DG O-32:1

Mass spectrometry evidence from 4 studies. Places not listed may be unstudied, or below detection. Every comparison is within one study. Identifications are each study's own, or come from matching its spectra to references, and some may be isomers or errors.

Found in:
- skeletal muscle (Danio rerio); 1 study
- A375 cells (Homo sapiens); 1 study
- frontal cortex (Homo sapiens); 1 study
- skeletal muscle (Mus musculus); 1 study

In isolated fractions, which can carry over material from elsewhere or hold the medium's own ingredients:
- frontal cortex, extracellular vesicles (Homo sapiens); 1 study